Title: Urinary proteome of older human adults aged 65 to 85 (rows 1–315 of 630)

Urine was collected from people aged 65 to 85, some with no major disease and others with a history of heart disease, diabetes, cancer or asthma, or a hospital stay in the past ten years. The urinary proteins were digested on a filter and measured by label-free mass spectrometry. Urine carries proteins filtered from blood along with proteins shed or secreted by the kidney and urinary tract.

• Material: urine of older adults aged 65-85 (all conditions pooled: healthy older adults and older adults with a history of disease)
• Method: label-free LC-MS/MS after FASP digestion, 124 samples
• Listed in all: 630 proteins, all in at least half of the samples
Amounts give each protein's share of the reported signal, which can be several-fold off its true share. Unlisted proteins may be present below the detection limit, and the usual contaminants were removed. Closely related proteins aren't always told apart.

1. ALB, Albumin [P02768] — 24%
2. UMOD, Uromodulin [P07911] — 7.7%
3. AMBP, Protein AMBP [P02760] — 4.7%
4. AZGP1, Zinc-alpha-2-glycoprotein [P25311] — 3.3%
5. PSAP, Prosaposin [P07602] — 3%
6. KNG1, Kininogen-1 [P01042] — 2.6%
7. CD44, CD44 antigen [P16070] — 2%
8. PTGDS, Prostaglandin-H2 D-isomerase [P41222] — 1.9%
9. IGHG1, Immunoglobulin heavy constant gamma 1 [P01857] — 1.6%
10. TF, Serotransferrin [P02787] — 1.4%
11. IGHA1, Immunoglobulin heavy constant alpha 1 [P01876] — 1.4%
12. ORM1, Alpha-1-acid glycoprotein 1 [P02763] — 1.4%
13. SERPINA1, Alpha-1-antitrypsin [P01009] — 1.4%
14. PIGR, Polymeric immunoglobulin receptor [P01833] — 1.1%
15. HSPG2, Basement membrane-specific heparan sulfate proteoglycan core protein [P98160] — 1.1%
16. EGF, Pro-epidermal growth factor [P01133] — 0.98%
17. GM2A, Ganglioside GM2 activator [P17900] — 0.96%
18. YIPF3, Protein YIPF3 [Q9GZM5] — 0.89%, seen in 120 of 124
19. LMAN2, Vesicular integral-membrane protein VIP36 [Q12907] — 0.8%
20. PIK3IP1, Phosphoinositide-3-kinase-interacting protein 1 [Q96FE7] — 0.72%
21. IGHG2, Immunoglobulin heavy constant gamma 2 [P01859] — 0.7%
22. APOD, Apolipoprotein D [P05090] — 0.68%, seen in 123 of 124
23. SERPINA3, Alpha-1-antichymotrypsin [P01011] — 0.64%
24. GSN, Gelsolin [P06396] — 0.62%
25. A1BG, Alpha-1B-glycoprotein [P04217] — 0.6%
26. CD14, Monocyte differentiation antigen CD14 [P08571] — 0.57%
27. SPP1, Osteopontin [P10451] — 0.56%, seen in 123 of 124
28. LRG1, Leucine-rich alpha-2-glycoprotein [P02750] — 0.55%
29. PGA3/PGA5/PGA4, Pepsin A-3 [P0DJD8] — 0.54%
30. AHSG, Alpha-2-HS-glycoprotein [P02765] — 0.53%
31. SERPINA5, Plasma serine protease inhibitor [P05154] — 0.51%
32. S100A8, Protein S100-A8 [P05109] — 0.51%, seen in 123 of 124
33. AMY2A, Pancreatic alpha-amylase [P04746] — 0.51%
34. IGKV3-20, Immunoglobulin kappa variable 3-20 [P01619] — 0.5%
35. SERPING1, Plasma protease C1 inhibitor [P05155] — 0.5%
36. LGALS3BP, Galectin-3-binding protein [Q08380] — 0.49%
37. FN1, Fibronectin [P02751] — 0.49%
38. LRP2, Low-density lipoprotein receptor-related protein 2 [P98164] — 0.49%
39. HPX, Hemopexin [P02790] — 0.47%
40. UBA52/RPS27A/UBB/…, Ubiquitin-ribosomal protein eL40 fusion protein [P62987] — 0.44%
41. ITIH4, Inter-alpha-trypsin inhibitor heavy chain H4 [Q14624] — 0.42%
42. IGHM, Immunoglobulin heavy constant mu [P01871] — 0.42%
43. HP, Haptoglobin [P00738] — 0.4%
44. COL6A1, Collagen alpha-1(VI) chain [P12109] — 0.39%
45. S100A9, Protein S100-A9 [P06702] — 0.38%
46. ORM2, Alpha-1-acid glycoprotein 2 [P19652] — 0.36%
47. ROBO4, Roundabout homolog 4 [Q8WZ75] — 0.34%
48. SCGB1A1, Uteroglobin [P11684] — 0.34%, seen in 123 of 124
49. LTF, Lactotransferrin [P02788] — 0.34%
50. SHISA5, Protein shisa-5 [Q8N114] — 0.33%, seen in 122 of 124
51. ACTG1, Actin, cytoplasmic 2 [P63261] — 0.33%
52. CLU, Clusterin [P10909] — 0.33%
53. CDH1, Cadherin-1 [P12830] — 0.33%, seen in 123 of 124
54. VASN, Vasorin [Q6EMK4] — 0.31%
55. CUBN, Cubilin [O60494] — 0.3%
56. IGLL5/IGLC1, Immunoglobulin lambda-like polypeptide 5 [B9A064] — 0.3%
57. DEFA1/DEFA3, Neutrophil defensin 1 [P59665] — 0.29%, seen in 123 of 124
58. GAA, Lysosomal alpha-glucosidase [P10253] — 0.28%
59. MASP2, Mannan-binding lectin serine protease 2 [O00187] — 0.27%
60. F2, Prothrombin [P00734] — 0.27%
61. IGFBP7, Insulin-like growth factor-binding protein 7 [Q16270] — 0.27%
62. CP, Ceruloplasmin [P00450] — 0.26%
63. JCHAIN, Immunoglobulin J chain [P01591] — 0.26%
64. B2M, Beta-2-microglobulin [P61769] — 0.26%
65. LAIR1, Leukocyte-associated immunoglobulin-like receptor 1 [Q6GTX8] — 0.26%
66. CD55, Complement decay-accelerating factor [P08174] — 0.25%
67. GC, Vitamin D-binding protein [P02774] — 0.25%
68. ACP3, Prostatic acid phosphatase [P15309] — 0.25%
69. QPCT, Glutaminyl-peptide cyclotransferase [Q16769] — 0.25%
70. APOA1, Apolipoprotein A-I [P02647] — 0.24%
71. ANPEP, Aminopeptidase N [P15144] — 0.23%
72. CD300LG, CMRF35-like molecule 9 [Q6UXG3] — 0.23%, seen in 112 of 124
73. MXRA8, Matrix remodeling-associated protein 8 [Q9BRK3] — 0.23%
74. IGHG3, Immunoglobulin heavy constant gamma 3 [P01860] — 0.21%
75. CTSD, Cathepsin D [P07339] — 0.21%
76. NUTF2, Nuclear transport factor 2 [P61970] — 0.2%, seen in 123 of 124
77. NAGLU, Alpha-N-acetylglucosaminidase [P54802] — 0.19%
78. CD248, Endosialin [Q9HCU0] — 0.19%
79. C3, Complement C3 [P01024] — 0.19%
80. ACP2, Lysosomal acid phosphatase [P11117] — 0.19%
81. VTN, Vitronectin [P04004] — 0.18%
82. CDH13, Cadherin-13 [P55290] — 0.17%
83. HBB, Hemoglobin subunit beta [P68871] — 0.17%, seen in 122 of 124
84. AXL, Tyrosine-protein kinase receptor UFO [P30530] — 0.17%
85. FGA, Fibrinogen alpha chain [P02671] — 0.17%, seen in 122 of 124
86. LYVE1, Lymphatic vessel endothelial hyaluronic acid receptor 1 [Q9Y5Y7] — 0.16%
87. SULF2, Extracellular sulfatase Sulf-2 [Q8IWU5] — 0.16%, seen in 122 of 124
88. ATRN, Attractin [O75882] — 0.16%
89. KLK1, Kallikrein-1 [P06870] — 0.15%, seen in 122 of 124
90. FBN1, Fibrillin-1 [P35555] — 0.15%
91. PROZ, Vitamin K-dependent protein Z [P22891] — 0.15%
92. PROCR, Endothelial protein C receptor [Q9UNN8] — 0.14%
93. CADM4, Cell adhesion molecule 4 [Q8NFZ8] — 0.14%
94. PI16, Peptidase inhibitor 16 [Q6UXB8] — 0.14%
95. SOD3, Extracellular superoxide dismutase [Cu-Zn] [P08294] — 0.14%
96. DNASE1, Deoxyribonuclease-1 [P24855] — 0.14%
97. IGLC2, Ig lambda-2 chain C regions [P0CG05] — 0.13%
98. GRN, Progranulin [P28799] — 0.13%, seen in 123 of 124
99. MGAM, Maltase-glucoamylase [O43451] — 0.13%
100. C1RL, Complement C1r subcomponent-like protein [Q9NZP8] — 0.13%
101. SERPINC1, Antithrombin-III [P01008] — 0.12%
102. FOLR1, Folate receptor alpha [P15328] — 0.12%
103. EFEMP1, EGF-containing fibulin-like extracellular matrix protein 1 [Q12805] — 0.12%
104. PGLYRP2, N-acetylmuramoyl-L-alanine amidase [Q96PD5] — 0.12%
105. RBP4, Retinol-binding protein 4 [P02753] — 0.11%
106. DPP4, Dipeptidyl peptidase 4 [P27487] — 0.11%
107. ENDOD1, Endonuclease domain-containing 1 protein [O94919] — 0.11%
108. ASAH1, Acid ceramidase [Q13510] — 0.11%
109. ANGPTL2, Angiopoietin-related protein 2 [Q9UKU9] — 0.1%
110. CTSC, Dipeptidyl peptidase 1 [P53634] — 0.1%
111. GNS, N-acetylglucosamine-6-sulfatase [P15586] — 0.1%
112. C4B, Complement C4-B [P0C0L5] — 0.1%
113. CPN2, Carboxypeptidase N subunit 2 [P22792] — 0.098%
114. KLK3, Prostate-specific antigen [P07288] — 0.096%, seen in 87 of 124
115. DLK1, Protein delta homolog 1 [P80370] — 0.095%, seen in 120 of 124
116. SERPINA6, Corticosteroid-binding globulin [P08185] — 0.095%
117. COL15A1, Collagen alpha-1(XV) chain [P39059] — 0.088%
118. PGLYRP1, Peptidoglycan recognition protein 1 [O75594] — 0.088%, seen in 96 of 124
119. SERPINA7, Thyroxine-binding globulin [P05543] — 0.087%
120. PVR, Poliovirus receptor [P15151] — 0.086%
121. SH3BGRL3, SH3 domain-binding glutamic acid-rich-like protein 3 [Q9H299] — 0.084%, seen in 113 of 124
122. PLAU, Urokinase-type plasminogen activator [P00749] — 0.084%, seen in 123 of 124
123. ENPEP, Glutamyl aminopeptidase [Q07075] — 0.084%
124. ENO1, Alpha-enolase [P06733] — 0.082%
125. QSOX1, Sulfhydryl oxidase 1 [O00391] — 0.081%
126. HBA1, Hemoglobin subunit alpha [P69905] — 0.08%, seen in 116 of 124
127. WFDC2, WAP four-disulfide core domain protein 2 [Q14508] — 0.079%, seen in 71 of 124
128. NECTIN2, Nectin-2 [Q92692] — 0.078%, seen in 123 of 124
129. IGFBP2, Insulin-like growth factor-binding protein 2 [P18065] — 0.078%
130. CST3, Cystatin-C [P01034] — 0.077%, seen in 122 of 124
131. PCOLCE, Procollagen C-endopeptidase enhancer 1 [Q15113] — 0.077%
132. PLG, Plasminogen [P00747] — 0.077%
133. APOH, Beta-2-glycoprotein 1 [P02749] — 0.076%
134. AFM, Afamin [P43652] — 0.076%
135. VCAM1, Vascular cell adhesion protein 1 [P19320] — 0.074%
136. CTBS, Di-N-acetylchitobiase [Q01459] — 0.073%
137. BTD, Biotinidase [P43251] — 0.073%
138. H2AC20/H2AC18/H2AC14/…, Histone H2A type 2-C [Q16777] — 0.073%, seen in 113 of 124
139. MAN1A1, Mannosyl-oligosaccharide 1,2-alpha-mannosidase IA [P33908] — 0.072%
140. CEL, Bile salt-activated lipase [P19835] — 0.071%
141. PRCP, Lysosomal Pro-X carboxypeptidase [P42785] — 0.071%, seen in 123 of 124
142. COL6A3, Collagen alpha-3(VI) chain [P12111] — 0.071%, seen in 123 of 124
143. H4C1, Histone H4 [P62805] — 0.071%, seen in 121 of 124
144. LAMP2, Lysosome-associated membrane glycoprotein 2 [P13473] — 0.069%
145. TFF3, Trefoil factor 3 [Q07654] — 0.069%, seen in 120 of 124
146. PEBP1, Phosphatidylethanolamine-binding protein 1 [P30086] — 0.069%
147. GLB1, Beta-galactosidase [P16278] — 0.068%
148. CSTB, Cystatin-B [P04080] — 0.068%, seen in 119 of 124
149. DPT, Dermatopontin [Q07507] — 0.065%
150. ANXA1, Annexin A1 [P04083] — 0.065%, seen in 123 of 124
151. RNASE1, Ribonuclease pancreatic [P07998] — 0.064%
152. ALDOA, Fructose-bisphosphate aldolase A [P04075] — 0.064%, seen in 123 of 124
153. IGKC, Immunoglobulin kappa constant [P01834] — 0.064%
154. CPVL, Probable serine carboxypeptidase CPVL [Q9H3G5] — 0.062%
155. ALDOB, Fructose-bisphosphate aldolase B [P05062] — 0.061%, seen in 123 of 124
156. NAPSA, Napsin-A [O96009] — 0.061%, seen in 121 of 124
157. TNXB, Tenascin-X [P22105] — 0.06%
158. PGLS, 6-phosphogluconolactonase [O95336] — 0.06%
159. CFI, Complement factor I [P05156] — 0.06%, seen in 123 of 124
160. FCGR3A, Low affinity immunoglobulin gamma Fc region receptor III-A [P08637] — 0.06%
161. SPARCL1, SPARC-like protein 1 [Q14515] — 0.058%, seen in 123 of 124
162. MSN, Moesin [P26038] — 0.058%
163. BTN2A2/BTN2A1, Butyrophilin subfamily 2 member A2 [Q8WVV5] — 0.058%, seen in 123 of 124
164. IL18BP, Interleukin-18-binding protein [O95998] — 0.058%, seen in 121 of 124
165. OLFM4, Olfactomedin-4 [Q6UX06] — 0.057%, seen in 123 of 124
166. OSCAR, Osteoclast-associated immunoglobulin-like receptor [Q8IYS5] — 0.056%, seen in 123 of 124
167. TTN, Titin [Q8WZ42] — 0.056%, seen in 110 of 124
168. S100A6, Protein S100-A6 [P06703] — 0.056%, seen in 121 of 124
169. A2M, Alpha-2-macroglobulin [P01023] — 0.055%
170. H3C1, Histone H3.1 [P68431] — 0.055%, seen in 113 of 124
171. GSTA2, Glutathione S-transferase A2 [P09210] — 0.055%, seen in 123 of 124
172. LDHB, L-lactate dehydrogenase B chain [P07195] — 0.054%, seen in 123 of 124
173. REG1A, Lithostathine-1-alpha [P05451] — 0.054%, seen in 123 of 124
174. GGH, Gamma-glutamyl hydrolase [Q92820] — 0.053%
175. SIRPA/SIRPB1, Tyrosine-protein phosphatase non-receptor type substrate 1 [P78324] — 0.053%
176. SPINT2, Kunitz-type protease inhibitor 2 [O43291] — 0.052%, seen in 111 of 124
177. CTSB, Cathepsin B [P07858] — 0.052%
178. SIAE, Sialate O-acetylesterase [Q9HAT2] — 0.052%
179. LCN2, Neutrophil gelatinase-associated lipocalin [P80188] — 0.051%, seen in 120 of 124
180. LUM, Lumican [P51884] — 0.05%
181. NID1, Nidogen-1 [P14543] — 0.05%
182. LEAP2, Liver-expressed antimicrobial peptide 2 [Q969E1] — 0.049%, seen in 114 of 124
183. MMRN1, Multimerin-1 [Q13201] — 0.049%, seen in 115 of 124
184. C7, Complement component C7 [P10643] — 0.049%
185. GOLM1, Golgi membrane protein 1 [Q8NBJ4] — 0.049%, seen in 123 of 124
186. HEG1, Protein HEG homolog 1 [Q9ULI3] — 0.048%
187. THY1, Thy-1 membrane glycoprotein [P04216] — 0.048%
188. CSF1, Macrophage colony-stimulating factor 1 [P09603] — 0.047%
189. H2BC14/H2BC15/H2BC9/…, Histone H2B type 1-M [Q99879] — 0.047%, seen in 121 of 124
190. PFN1, Profilin-1 [P07737] — 0.047%, seen in 122 of 124
191. GAPDH, Glyceraldehyde-3-phosphate dehydrogenase [P04406] — 0.047%, seen in 123 of 124
192. NECTIN4, Nectin-4 [Q96NY8] — 0.047%, seen in 120 of 124
193. CLEC3B, Tetranectin [P05452] — 0.046%
194. COL12A1, Collagen alpha-1(XII) chain [Q99715] — 0.046%, seen in 121 of 124
195. ISLR, Immunoglobulin superfamily containing leucine-rich repeat protein [O14498] — 0.045%, seen in 123 of 124
196. FBLN2, Fibulin-2 [P98095] — 0.045%
197. INAFM2, Putative transmembrane protein INAFM2 [P0DMQ5] — 0.045%, seen in 91 of 124
198. ANXA2/ANXA2P2, Annexin A2 [P07355] — 0.044%, seen in 123 of 124
199. APOA4, Apolipoprotein A-IV [P06727] — 0.044%, seen in 123 of 124
200. LTBP2, Latent-transforming growth factor beta-binding protein 2 [Q14767] — 0.044%, seen in 123 of 124
201. GUSB, Beta-glucuronidase [P08236] — 0.043%, seen in 123 of 124
202. NPC2, NPC intracellular cholesterol transporter 2 [P61916] — 0.043%, seen in 122 of 124
203. CPM, Carboxypeptidase M [P14384] — 0.042%
204. TPI1, Triosephosphate isomerase [P60174] — 0.042%, seen in 121 of 124
205. PAPPA2, Pappalysin-2 [Q9BXP8] — 0.042%, seen in 121 of 124
206. MPO, Myeloperoxidase [P05164] — 0.04%, seen in 117 of 124
207. GSTP1, Glutathione S-transferase P [P09211] — 0.04%, seen in 122 of 124
208. PRDX1, Peroxiredoxin-1 [Q06830] — 0.039%
209. DPEP1, Dipeptidase 1 [P16444] — 0.039%
210. ICOSLG, ICOS ligand [O75144] — 0.039%
211. HAVCR2, Hepatitis A virus cellular receptor 2 [Q8TDQ0] — 0.039%, seen in 123 of 124
212. ELANE, Neutrophil elastase [P08246] — 0.039%, seen in 76 of 124
213. IGSF8, Immunoglobulin superfamily member 8 [Q969P0] — 0.039%, seen in 115 of 124
214. CPQ, Carboxypeptidase Q [Q9Y646] — 0.038%
215. ACY1, Aminoacylase-1 [Q03154] — 0.037%
216. CST6, Cystatin-M [Q15828] — 0.036%, seen in 93 of 124
217. LAMP1, Lysosome-associated membrane glycoprotein 1 [P11279] — 0.036%, seen in 104 of 124
218. CNTFR, Ciliary neurotrophic factor receptor subunit alpha [P26992] — 0.036%
219. DSC2, Desmocollin-2 [Q02487] — 0.036%, seen in 123 of 124
220. DPP7, Dipeptidyl peptidase 2 [Q9UHL4] — 0.036%, seen in 123 of 124
221. CD9, CD9 antigen [P21926] — 0.035%, seen in 116 of 124
222. GGT1/GGT3P/GGT2P, Glutathione hydrolase 1 proenzyme [P19440] — 0.034%
223. SUSD2, Sushi domain-containing protein 2 [Q9UGT4] — 0.034%, seen in 122 of 124
224. CTSA, Lysosomal protective protein [P10619] — 0.034%
225. ARSA, Arylsulfatase A [P15289] — 0.033%
226. IST1, IST1 homolog [P53990] — 0.033%, seen in 119 of 124
227. CTSH, Pro-cathepsin H [P09668] — 0.033%, seen in 119 of 124
228. APOE, Apolipoprotein E [P02649] — 0.033%, seen in 122 of 124
229. PRG2, Bone marrow proteoglycan [P13727] — 0.032%, seen in 123 of 124
230. MME, Neprilysin [P08473] — 0.032%, seen in 122 of 124
231. CSPG4, Chondroitin sulfate proteoglycan 4 [Q6UVK1] — 0.032%
232. APOA2, Apolipoprotein A-II [P02652] — 0.031%, seen in 114 of 124
233. SDCBP, Syntenin-1 [O00560] — 0.031%, seen in 120 of 124
234. FABP5, Fatty acid-binding protein 5 [Q01469] — 0.03%, seen in 99 of 124
235. ZG16B, Pancreatic adenocarcinoma up-regulated factor [Q96DA0] — 0.03%, seen in 123 of 124
236. BHMT, Betaine--homocysteine S-methyltransferase 1 [Q93088] — 0.03%, seen in 121 of 124
237. EEF1A1P5/EEF1A1, Putative elongation factor 1-alpha-like 3 [Q5VTE0] — 0.029%, seen in 118 of 124
238. YWHAZ, 14-3-3 protein zeta/delta [P63104] — 0.029%
239. AGT, Angiotensinogen [P01019] — 0.029%
240. IGHG4, Immunoglobulin heavy constant gamma 4 [P01861] — 0.028%, seen in 120 of 124
241. SERPINA4, Kallistatin [P29622] — 0.028%
242. FLNA, Filamin-A [P21333] — 0.028%, seen in 115 of 124
243. SGSH, N-sulphoglucosamine sulphohydrolase [P51688] — 0.028%, seen in 121 of 124
244. CDH2, Cadherin-2 [P19022] — 0.028%
245. GALNS, N-acetylgalactosamine-6-sulfatase [P34059] — 0.028%
246. AGRN, Agrin [O00468] — 0.028%, seen in 122 of 124
247. CHMP1B, Charged multivesicular body protein 1b [Q7LBR1] — 0.028%, seen in 119 of 124
248. CFB, Complement factor B [P00751] — 0.027%
249. CDH11, Cadherin-11 [P55287] — 0.027%, seen in 119 of 124
250. ICAM2, Intercellular adhesion molecule 2 [P13598] — 0.027%, seen in 123 of 124
251. MUC1, Mucin-1 [P15941] — 0.027%, seen in 121 of 124
252. SIRPB1, Signal-regulatory protein beta-1 [O00241] — 0.027%, seen in 118 of 124
253. ACAN, Aggrecan core protein [P16112] — 0.027%, seen in 123 of 124
254. CADM1, Cell adhesion molecule 1 [Q9BY67] — 0.027%, seen in 113 of 124
255. CPE, Carboxypeptidase E [P16870] — 0.026%, seen in 123 of 124
256. PKM, Pyruvate kinase PKM [P14618] — 0.026%, seen in 120 of 124
257. RTN4RL2, Reticulon-4 receptor-like 2 [Q86UN3] — 0.026%, seen in 121 of 124
258. PRTN3, Myeloblastin [P24158] — 0.026%, seen in 107 of 124
259. SERPINB1, Leukocyte elastase inhibitor [P30740] — 0.025%, seen in 116 of 124
260. GPRC5B, G-protein coupled receptor family C group 5 member B [Q9NZH0] — 0.025%, seen in 118 of 124
261. CTSZ, Cathepsin Z [Q9UBR2] — 0.025%, seen in 119 of 124
262. HEXA, Beta-hexosaminidase subunit alpha [P06865] — 0.025%
263. MCAM, Cell surface glycoprotein MUC18 [P43121] — 0.025%, seen in 118 of 124
264. AZU1, Azurocidin [P20160] — 0.025%, seen in 83 of 124
265. FBLN1, Fibulin-1 [P23142] — 0.025%, seen in 122 of 124
266. LGALS3, Galectin-3 [P17931] — 0.025%, seen in 117 of 124
267. NEGR1, Neuronal growth regulator 1 [Q7Z3B1] — 0.025%, seen in 120 of 124
268. APP, Amyloid-beta precursor protein [P05067] — 0.024%, seen in 122 of 124
269. GP6, Platelet glycoprotein VI [Q9HCN6] — 0.024%
270. TPP1, Tripeptidyl-peptidase 1 [O14773] — 0.024%
271. DLST, Dihydrolipoyllysine-residue succinyltransferase component of 2-oxoglutarate dehydrogenase complex, mitochondrial [P36957] — 0.024%, seen in 116 of 124
272. CFH, Complement factor H [P08603] — 0.024%, seen in 123 of 124
273. ABHD14B, Putative protein-lysine deacylase ABHD14B [Q96IU4] — 0.024%, seen in 122 of 124
274. MADCAM1, Mucosal addressin cell adhesion molecule 1 [Q13477] — 0.024%, seen in 115 of 124
275. HMCN1, Hemicentin-1 [Q96RW7] — 0.024%
276. CETP, Cholesteryl ester transfer protein [P11597] — 0.023%, seen in 120 of 124
277. COLEC12, Collectin-12 [Q5KU26] — 0.023%, seen in 93 of 124
278. NEU1, Sialidase-1 [Q99519] — 0.023%, seen in 115 of 124
279. TWSG1, Twisted gastrulation protein homolog 1 [Q9GZX9] — 0.023%, seen in 122 of 124
280. MMP7, Matrilysin [P09237] — 0.022%, seen in 115 of 124
281. IL6ST, Interleukin-6 receptor subunit beta [P40189] — 0.022%, seen in 123 of 124
282. IGKV4-1, Immunoglobulin kappa variable 4-1 [P06312] — 0.022%, seen in 88 of 124
283. GPC3, Glypican-3 [P51654] — 0.021%, seen in 114 of 124
284. SLURP1, Secreted Ly-6/uPAR-related protein 1 [P55000] — 0.021%, seen in 118 of 124
285. PRNP, Major prion protein [P04156] — 0.021%, seen in 114 of 124
286. EPHB4, Ephrin type-B receptor 4 [P54760] — 0.021%, seen in 115 of 124
287. IGHA2, Immunoglobulin heavy constant alpha 2 [P01877] — 0.02%, seen in 111 of 124
288. ACTN4, Alpha-actinin-4 [O43707] — 0.02%, seen in 120 of 124
289. NUCB1, Nucleobindin-1 [Q02818] — 0.02%, seen in 123 of 124
290. COL18A1, Collagen alpha-1(XVIII) chain [P39060] — 0.02%, seen in 123 of 124
291. PRG4, Proteoglycan 4 [Q92954] — 0.02%, seen in 98 of 124
292. LCP1, Plastin-2 [P13796] — 0.019%, seen in 119 of 124
293. S100A11, Protein S100-A11 [P31949] — 0.019%, seen in 119 of 124
294. GUCA2A, Guanylin [Q02747] — 0.019%, seen in 99 of 124
295. PCDHGC3, Protocadherin gamma-C3 [Q9UN70] — 0.019%, seen in 117 of 124
296. CLMP, CXADR-like membrane protein [Q9H6B4] — 0.018%, seen in 117 of 124
297. ACVR1B, Activin receptor type-1B [P36896] — 0.018%, seen in 115 of 124
298. GPRC5C, G-protein coupled receptor family C group 5 member C [Q9NQ84] — 0.018%, seen in 107 of 124
299. MMRN2, Multimerin-2 [Q9H8L6] — 0.018%, seen in 103 of 124
300. HRG, Histidine-rich glycoprotein [P04196] — 0.018%, seen in 122 of 124
301. PLD3, 5'-3' exonuclease PLD3 [Q8IV08] — 0.018%, seen in 123 of 124
302. HSPA1B/HSPA1A, Heat shock 70 kDa protein 1B [P0DMV9] — 0.018%, seen in 117 of 124
303. CCN3, CCN family member 3 [P48745] — 0.018%, seen in 114 of 124
304. CD84, SLAM family member 5 [Q9UIB8] — 0.018%, seen in 115 of 124
305. CFL1, Cofilin-1 [P23528] — 0.018%, seen in 112 of 124
306. CCN5, CCN family member 5 [O76076] — 0.018%, seen in 118 of 124
307. PODXL, Podocalyxin [O00592] — 0.018%, seen in 100 of 124
308. KRT19, Keratin, type I cytoskeletal 19 [P08727] — 0.018%, seen in 107 of 124
309. DDR2, Discoidin domain-containing receptor 2 [Q16832] — 0.018%, seen in 90 of 124
310. NGFR, Tumor necrosis factor receptor superfamily member 16 [P08138] — 0.018%, seen in 101 of 124
311. LPA, Apolipoprotein(a) [P08519] — 0.018%, seen in 99 of 124
312. PGK1, Phosphoglycerate kinase 1 [P00558] — 0.018%, seen in 121 of 124
313. CLN5, Bis(monoacylglycero)phosphate synthase CLN5 [O75503] — 0.017%, seen in 119 of 124
314. OPCML, Opioid-binding protein/cell adhesion molecule [Q14982] — 0.017%, seen in 118 of 124
315. PDCD6IP, Programmed cell death 6-interacting protein [Q8WUM4] — 0.017%, seen in 120 of 124

Albumin leads the list. Next, at about a third of albumin's share, is uromodulin, made by the kidney's thick ascending limb, followed by filtered plasma proteins such as protein AMBP, zinc-alpha-2-glycoprotein and kininogen-1. Kidney and urinary-tract proteins, including prosaposin, CD44, prostaglandin-H2 D-isomerase, EGF and the polymeric immunoglobulin receptor, sit among the plasma proteins and immunoglobulins, as expected for urine. Values are each protein's share of the total measured intensity, not absolute amounts. The 124 replicates come from about 65 people, so some are repeat samples from the same individuals.